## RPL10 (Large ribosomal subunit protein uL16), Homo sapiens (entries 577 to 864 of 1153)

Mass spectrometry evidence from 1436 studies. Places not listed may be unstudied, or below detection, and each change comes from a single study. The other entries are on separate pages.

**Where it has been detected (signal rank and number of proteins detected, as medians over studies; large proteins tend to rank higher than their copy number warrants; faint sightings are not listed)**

monocyte-derived dendritic cells; no. 460 of 2100 (1 study)
dermal microvascular endothelial cells; no. 820 of 6700 (2 studies, 480 to 1200)
adrenal gland; no. 810 of 6300 (3 studies, 71 to 2200)
C-33 A cells; no. 380 of 1400 (1 study)
bone marrow-derived mesenchymal stromal cells; no. 260 of 650 (1 study)
BT-474 cells; no. 780 of 5800 (4 studies, 640 to 980)
monocyte-derived mature dendritic cells; no. 640 of 3900 (1 study)
HUVEC-CS cells; no. 800 of 5900 (1 study)
lung tumor; no. 720 of 4700 (5 studies, 500 to 1900)
bone marrow mesenchymal stromal cells; no. 720 of 4800 (2 studies, 350 to 1100)
lymphoblastoid cells; no. 630 of 3600 (2 studies, 560 to 690)
UPMD2 cells; no. 590 of 3200 (1 study)
HCT-15 cells; no. 810 of 5900 (2 studies, 440 to 1200)
AC16 cells (Homo sapiens with Severe acute respiratory syndrome coronavirus 2); no. 700 of 4400 (1 study)
tonsil; no. 750 of 5000 (1 study)
LS1034 cells; no. 940 of 7900 (1 study)
Tig120 fibroblasts; no. 630 of 3500 (1 study)
terminal ileum; no. 420 of 1500 (1 study)
OMM2.5 cells; no. 620 of 3400 (1 study)
liver; no. 750 of 4700 (17 studies, middle half 630 to 960)
naive pluripotent stem cells; no. 710 of 4300 (1 study)
SNU-475 cells; no. 350 of 1000 (1 study)
colon mucosa; no. 630 of 3300 (3 studies, 550 to 750)
OCI-Ly1 cells; no. 980 of 7900 (1 study)
mature monocyte-derived dendritic cells (Homo sapiens with human herpesvirus 2); no. 690 of 3800 (1 study)
olfactory bulb; no. 650 of 3300 (1 study)
kidney tubulointerstitium; no. 930 of 6800 (1 study)
MSTO-211H spheroids; no. 220 of 360 (1 study)
iPSC-derived macrophages; no. 770 of 4500 (4 studies, 550 to 1200)
exocrine pancreas parenchyma; no. 570 of 2500 (1 study)
paraganglioma; no. 680 of 3500 (1 study)
metastatic tumor; no. 530 of 2100 (1 study)
bronchoalveolar lavage fluid; no. 790 of 4600 (1 study)
mature monocyte-derived dendritic cells; no. 720 of 3800 (1 study)
prostate; no. 800 of 4700 (2 studies, 510 to 1100)
hepatocyte spheroids; no. 660 of 3100 (2 studies, 430 to 880)
BT-20 cells; no. 1100 of 8100 (1 study)
hepatic progenitor cells; no. 680 of 3400 (1 study)
heart; no. 770 of 4200 (3 studies, 490 to 1100)
D283 Med cells; no. 1200 of 9600 (1 study)
dental pulp stem cells; no. 790 of 4400 (1 study)
nasal mucosa; no. 760 of 4000 (1 study)
endothelial cells; no. 620 of 2700 (2 studies, 310 to 940)
urothelial tumor cells; no. 740 of 3700 (1 study)
hepatocytes; no. 700 of 3300 (3 studies, 630 to 860)
pancreatic tumor; no. 1100 of 8200 (2 studies, 1000 to 1200)
gingiva; no. 460 of 1400 (1 study)
MCF7 and T47D cells; no. 1100 of 7400 (1 study)
trigeminal ganglion; no. 590 of 2300 (1 study)
coronary artery endothelial cells; no. 770 of 3900 (4 studies, 81 to 1800)
iPSC-derived neuronal cells; no. 1100 of 7600 (1 study)
liver spheroids; no. 470 of 1500 (1 study)
cortical neurons; no. 580 of 2200 (1 study)
glioblastoma cells; no. 760 of 3600 (5 studies, 320 to 2100)
cerebral cortex; no. 990 of 6100 (2 studies, 960 to 1000)
92-1 cells; no. 690 of 2900 (1 study)
oral squamous cell carcinoma tissue; no. 520 of 1700 (1 study)
honeycomb cyst airway; no. 760 of 3500 (1 study)
ileal surface epithelium; no. 420 of 1100 (1 study)
iPSC-derived skeletal muscle cells; no. 440 of 1200 (1 study)
1411H cells; no. 590 of 2100 (1 study)
ovarian clear cell carcinoma cells; no. 1000 of 6100 (1 study)
intracellular in epithelial cells (Pseudomonas aeruginosa with Homo sapiens); no. 840 of 4200 (1 study)
WI-38 cells; no. 650 of 2500 (1 study)
tubulointerstitium; no. 460 of 1300 (1 study)
pancreatic stroma; no. 960 of 5300 (1 study)
low-density neutrophils; no. 750 of 3200 (1 study)
coronary artery smooth muscle cells; no. 800 of 3600 (2 studies, 700 to 890)
muscle-tendon tissue; no. 730 of 3000 (1 study)
Huh7 cells (Homo sapiens with SARS coronavirus); no. 1100 of 6500 (1 study)
umbilical cord blood; no. 620 of 2200 (1 study)
retina; no. 860 of 4100 (2 studies, 850 to 860)
kidney; no. 790 of 3400 (6 studies, 390 to 1400)
visceral adipose tissue; no. 650 of 2400 (2 studies, 620 to 680)
urothelial tumoroids; no. 830 of 3800 (1 study)
N/TERT-1 keratinocytes; no. 1100 of 6900 (1 study)
prostate tumor xenograft; no. 520 of 1500 (1 study)
BT12 cells; no. 650 of 2400 (1 study)
UPMM3 cells; no. 770 of 3200 (1 study)
CHME3 cells; no. 840 of 3800 (1 study)
cervical squamous cell carcinoma cells; no. 1100 of 6300 (1 study)
sensorimotor cortex; no. 780 of 3200 (1 study)
fibroblastic foci; no. 620 of 2000 (2 studies, 180 to 1100)
peripheral blood mononuclear cells; no. 1100 of 5900 (5 studies, 270 to 3200)
LX-2 cells; no. 1200 of 7300 (2 studies, 410 to 2000)
tumor-associated macrophages; no. 960 of 4700 (2 studies, 570 to 1400)
right atrium; no. 1000 of 5200 (2 studies, 860 to 1200)
CHLA-266 cells; no. 740 of 2700 (1 study)
middle temporal gyrus; no. 820 of 3200 (1 study)
gingival epithelial cells; no. 480 of 1100 (1 study)
PeTa cells; no. 880 of 3700 (1 study)
kidney cortex; no. 820 of 3100 (3 studies, 90 to 990)
myocardium; no. 780 of 2800 (1 study)
coronary artery; no. 440 of 880 (1 study)
small airway; no. 760 of 2600 (1 study)
synovial fibroblasts; no. 950 of 4100 (2 studies, 420 to 1500)
THP-1 macrophages (Homo sapiens with Vaccinia virus); no. 1300 of 7200 (1 study)
OMM2.3 cells; no. 860 of 3300 (1 study)
UPMM2 cells; no. 820 of 3000 (1 study)
gastric tumor tissue immune cells; no. 610 of 1600 (1 study)
cortical organoids; no. 1100 of 4900 (4 studies, 480 to 1900)
temporal artery; no. 980 of 4200 (1 study)
mammary gland; no. 470 of 950 (1 study)
adrenal medulla; no. 750 of 2400 (1 study)
medulloblastoma; no. 1300 of 7700 (2 studies, 620 to 2100)
EBC-1 cells; no. 1100 of 5000 (2 studies, 190 to 2000)
neutrophils; no. 840 of 3000 (3 studies, 420 to 2000)
craniopharyngioma; no. 930 of 3600 (1 study)
HCA2 fibroblasts; no. 700 of 2000 (1 study)
iPSC-derived midbrain dopaminergic neurons; no. 1300 of 6800 (2 studies, 310 to 2300)
intervertebral disc (Homo sapiens with Mycobacterium tuberculosis); no. 590 of 1400 (1 study)
bone marrow stromal stem cells; no. 980 of 3700 (1 study)
dentate gyrus; no. 1100 of 4900 (1 study)
endometrium; no. 1000 of 4000 (1 study)
BeWo b30 cells; no. 1000 of 4000 (1 study)
upper respiratory tract swabs (Homo sapiens with Severe acute respiratory syndrome coronavirus 2); no. 570 of 1200 (1 study)
synovial membrane; no. 1400 of 7000 (1 study)
iPSC-derived cortical neurons; no. 1200 of 5500 (2 studies, 410 to 2000)
colon goblet cells; no. 1300 of 6800 (1 study)
chorionic villi; no. 460 of 770 (1 study)
Patu-T cells; no. 870 of 2800 (1 study)
pancreatic cancer cell lines; no. 980 of 3500 (1 study)
LM2 cells; no. 1400 of 7400 (1 study)
epithelium overlying fibroblastic foci; no. 840 of 2500 (1 study)
glomerulus; no. 900 of 2900 (2 studies, 660 to 1100)
SiHa cells; no. 640 of 1400 (1 study)
B cells; no. 900 of 2900 (3 studies, 500 to 910)
intestine; no. 820 of 2400 (2 studies, 220 to 1400)
lentoid bodies; no. 1600 of 8700 (1 study)
glioblastoma tumor; no. 950 of 3100 (1 study)
uterine fluid; no. 840 of 2400 (1 study)
subcutaneous adipose tissue; no. 1100 of 3900 (3 studies, 850 to 1300)
brown adipocytes; no. 960 of 3100 (1 study)
left atrium; no. 1300 of 5300 (1 study)
prefrontal cortex; no. 1600 of 8500 (1 study)
HFF cells infected with parasites (Toxoplasma gondii with Homo sapiens); no. 1100 of 4000 (1 study)
skeletal muscle myotubes; no. 1000 of 3400 (2 studies, 970 to 1100)
pancreatic β-like cell spheroids; no. 870 of 2400 (1 study)
HEK293T cells (Homo sapiens with Human immunodeficiency virus 2); no. 520 of 820 (1 study)
macrophages; no. 1100 of 3600 (2 studies, 760 to 1400)
temporal cortex; no. 1300 of 5300 (1 study)
3D bone model; no. 1100 of 3300 (1 study)
substantia nigra; no. 1300 of 5000 (2 studies, 1000 to 1600)
transplanted colon organoids; no. 1300 of 4700 (1 study)
premotor cortex; no. 1100 of 3700 (1 study)
tumor interstitial fluid; no. 900 of 2200 (1 study)
blood; no. 1100 of 3400 (1 study)
VM-Cub-1 cells; no. 950 of 2400 (1 study)
tear fluid; no. 1100 of 3100 (4 studies, 680 to 1400)
left ventricle; no. 1400 of 5000 (5 studies, 1300 to 2900)
sputum; no. 870 of 1900 (2 studies, 610 to 1100)
white matter; no. 1400 of 5200 (2 studies, 1200 to 1700)
iris; no. 1100 of 2800 (1 study)
semen; no. 860 of 1800 (1 study)
meninges; no. 1100 of 2800 (2 studies, 740 to 1400)
giant cell tumor of bone cells; no. 1700 of 7000 (1 study)
RERF-LC-KJ cells; no. 1200 of 3300 (1 study)
sperm; no. 1200 of 3300 (8 studies, middle half 770 to 1600)
SGBS preadipocytes; no. 1100 of 2600 (1 study)
iPSC-derived neural stem cells; no. 810 of 1500 (1 study)
occipital artery; no. 1400 of 4200 (1 study)
saliva (microbial community with Homo sapiens); no. 700 of 1100 (1 study)
meningioma; no. 980 of 2100 (1 study)
SW1710 cells; no. 1100 of 2500 (1 study)
iPSC-derived neural stem cells (Homo sapiens with Zika virus); no. 820 of 1500 (1 study)
GSC456 glioblastoma stem cells; no. 1800 of 7000 (1 study)
ABC-1 cells; no. 1300 of 3300 (1 study)
SUIT-2.028 cells; no. 910 of 1700 (1 study)
high-grade glioma; no. 1300 of 3500 (2 studies)
placenta; no. 880 of 1600 (1 study)
gastric tumor stroma; no. 870 of 1500 (1 study)
iPSC-derived retinal pigment epithelium; no. 1900 of 7600 (1 study)
intervertebral disc; no. 830 of 1400 (1 study)
gastric tumor tissue; no. 870 of 1500 (1 study)
iPSC-derived neural stem cells (Homo sapiens with Dengue virus); no. 880 of 1500 (1 study)
ocular surface; no. 900 of 1600 (1 study)
Flp-In T-REx 293 cells; no. 2100 of 8300 (1 study)
cerebellum; no. 1400 of 3500 (2 studies, 740 to 2000)
frontal cortex; no. 1500 of 4100 (3 studies, 1400 to 1800)
hippocampus; no. 1500 of 4200 (3 studies, 440 to 1900)
osteosarcoma cells; no. 2000 of 7100 (1 study)
osteoblasts; no. 2000 of 7100 (1 study)
aortic valve; no. 1500 of 3800 (1 study)
internal thoracic artery endothelial cells; no. 1400 of 3000 (1 study)
dorsolateral prefrontal cortex; no. 1300 of 2800 (1 study)
skeletal muscle; no. 1300 of 2600 (10 studies, middle half 1100 to 1400)
mitral valve; no. 1400 of 3000 (1 study)
blood neutrophils; no. 1700 of 4000 (7 studies, 1200 to 1900)
brain; no. 1800 of 4700 (5 studies, 390 to 2300)
skeletal muscle fibers; no. 1200 of 2200 (3 studies, 500 to 1400)
left ventricle myocardium; no. 1400 of 2800 (1 study)
heart left ventricle; no. 1800 of 4300 (4 studies, 1400 to 3000)
outer annulus fibrosus; no. 1100 of 1500 (1 study)
GAMG cells; no. 2300 of 7000 (2 studies, 280 to 4300)
SaOS-2 cells; no. 2400 of 7000 (1 study)
hepatocyte-like cells; no. 1700 of 3300 (1 study)
temporal lobe; no. 1900 of 3800 (1 study)
testis; no. 2400 of 5700 (1 study)
motor cortex; no. 1900 of 3000 (1 study)
pleura; no. 2900 of 5500 (1 study)
HEK293A cells; no. 2600 of 4400 (1 study)

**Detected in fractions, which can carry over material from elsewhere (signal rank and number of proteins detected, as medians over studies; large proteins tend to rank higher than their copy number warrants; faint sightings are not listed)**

NGP cells, plasma membrane; no. 23 of 5500 (1 study)
ARH-77 cells, cell surface; no. 28 of 2500 (1 study)
EBV B lymphoblastoid cells, cell surface; no. 34 of 2700 (1 study)
engineered vascular tissue, ECM-enriched extract (guanidine); no. 66 of 7800 (1 study)
HEK293 cells, polysome fractions 11-20; no. 37 of 2300 (1 study)
HEK293 cells, polysome fractions 9-10; no. 44 of 2900 (1 study)
L363 cells, cell surface; no. 47 of 3000 (1 study)
BEL-1 cells, cell surface; no. 42 of 2300 (1 study)
RS4;11 cells, cell surface; no. 46 of 2600 (1 study)
myeloma plasma cells, cell surface; no. 45 of 2000 (1 study)
REH cells, cell surface; no. 50 of 2300 (1 study)
kidney organoids, extracellular matrix; no. 68 of 3500 (1 study)
U2OS cells, microtubule-enriched residue; no. 63 of 2800 (1 study)
NLF cells, plasma membrane; no. 83 of 4300 (1 study)
endometrial tumor, extracellular vesicles; no. 39 of 900 (1 study)
HEK293F cells, sucrose cushion pellet; no. 61 of 2000 (1 study)
KOPN-8 cells, cell surface; no. 63 of 2100 (1 study)
SEM cells, cell surface; no. 67 of 2400 (1 study)
UM-UC-3 cells, extracellular matrix; no. 36 of 650 (1 study)
Huh7 cells, polysomes (Homo sapiens with Zika virus); no. 44 of 960 (1 study)
Huh7 cells, polysomes; no. 45 of 990 (1 study)
NB-EBC1 cells, plasma membrane; no. 100 of 5000 (1 study)
Huh7 cells, polysomes (Homo sapiens with Poliovirus); no. 46 of 990 (1 study)
rhabdomyosarcoma cells, membranes; no. 100 of 4500 (1 study)
HPDE6-C7 cells, cell-derived extracellular matrix; no. 37 of 570 (1 study)
Huh7 cells, polysomes (Homo sapiens with Dengue virus); no. 47 of 880 (1 study)
BV-173 cells, cell surface; no. 81 of 2500 (1 study)
HEK293 cells, extracellular vesicles; no. 45 of 770 (1 study)
TOM-1 cells, cell surface; no. 79 of 2300 (1 study)
SH-SY5Y cells, plasma membrane; no. 110 of 4600 (1 study)
fibroblasts, organelles (Homo sapiens with Murine respirovirus); no. 140 of 6700 (1 study)
myoblasts, membranes; no. 98 of 3000 (1 study)
metastatic melanoma tissue, extracellular vesicles; no. 140 of 6000 (1 study)
MDA-MB-231 cells, membranes; no. 120 of 4300 (1 study)
fibroblasts, organelles; no. 150 of 6700 (1 study)
SUP-B15 cells, cell surface; no. 88 of 2300 (1 study)
MDA-MB-231 cells, nucleus; no. 120 of 4600 (1 study)
fibroblasts, ribosomes; no. 37 of 400 (1 study)
J82 cells, extracellular matrix; no. 39 of 430 (1 study)
NBL-S cells, plasma membrane; no. 140 of 4800 (1 study)
mammary epithelial cells, ribosomes; no. 61 of 880 (1 study)
IMR-90 cells, insoluble fraction; no. 180 of 7300 (1 study)
SK-N-BE(2)-C cells, plasma membrane; no. 150 of 4900 (1 study)
virions (Zaire ebolavirus with Homo sapiens); no. 130 of 3300 (1 study)
HEK293T cells, extracellular vesicles; no. 110 of 2300 (4 studies, 67 to 140)
HEK293 cells, Sarkosyl-soluble fraction; no. 130 of 3300 (1 study)
Kelly cells, plasma membrane; no. 140 of 3400 (1 study)
SH-SY5Y cells, cell surface; no. 110 of 2300 (1 study)
T128 cells, cell surface; no. 130 of 2800 (1 study)
MRC-5 cells, membranes; no. 130 of 2800 (1 study)
K562 cells, extracellular vesicles; no. 110 of 1700 (2 studies, 100 to 120)
SK-N-AS cells, plasma membrane; no. 180 of 4400 (1 study)
SW1353 cells, ribosomes; no. 52 of 360 (1 study)
engineered vascular tissue, soluble extract; no. 250 of 8100 (1 study)
Expi293F cells, ribosomes; no. 58 of 410 (1 study)
BEAS-2B cells, cytoplasm; no. 180 of 3800 (1 study)
PNT2 cells, membranes; no. 160 of 3000 (1 study)
MCF-7 cells, extracellular vesicles; no. 140 of 2100 (3 studies, 84 to 490)
LAPC-4 cells, extracellular vesicles; no. 230 of 5600 (1 study)
RPMI 8226 cells, cell surface; no. 160 of 2900 (2 studies, 100 to 230)
IMR-5 cells, plasma membrane; no. 200 of 4500 (1 study)
T24 cells, extracellular matrix; no. 91 of 880 (1 study)
melanoma cells, 60S ribosomal subunits; no. 43 of 200 (1 study)
iPSC-derived astrocytes, extracellular vesicles (Homo sapiens with JC polyomavirus); no. 190 of 3600 (1 study)
lung fibroblasts, extracellular matrix; no. 93 of 850 (1 study)
HEK293F cells, microsomes; no. 190 of 3500 (1 study)
K562 cells, lysosomal insoluble fraction; no. 190 of 3600 (1 study)
coronary artery endothelial cells, nucleus; no. 110 of 1200 (1 study)
NCCIT cells, membranes; no. 200 of 3400 (1 study)
foreskin fibroblasts, cytoplasm; no. 260 of 5900 (1 study)
AC16 cells, extracellular vesicles; no. 150 of 2000 (1 study)
umbilical vein endothelial cells, mitochondria (Homo sapiens with Acinetobacter baumannii); no. 170 of 2600 (1 study)
glioblastoma cells, mitochondria-associated membranes; no. 300 of 7500 (1 study)
HAP1 cells, mitochondria; no. 180 of 2700 (1 study)
SK-BR-3 cells, membranes; no. 170 of 2500 (1 study)
RPE-1 cells, cell-derived extracellular matrix; no. 130 of 1200 (1 study)
hippocampus, lysis buffer extract; no. 240 of 4300 (1 study)
HEK293 cells, exported nanoparticle-condensate complexes; no. 180 of 2500 (1 study)
ARPE-19 cells, early endosomes; no. 190 of 2600 (1 study)
KE-37 cells, centrosomes; no. 200 of 3000 (1 study)
HEK293F cells, cytoplasm; no. 290 of 5700 (1 study)
MOLM-13 cells, mitochondria; no. 180 of 2100 (1 study)
U2OS cells, SDS-insoluble fraction; no. 120 of 1000 (1 study)
MDA-MB-231 cells, cytosol; no. 250 of 4200 (1 study)
HIPEC cells, extracellular vesicles (Homo sapiens with Human betaherpesvirus 5); no. 190 of 2300 (1 study)
MDS-L cells, nucleus; no. 200 of 2400 (1 study)
HCT116 cells, cytoplasm; no. 230 of 3200 (1 study)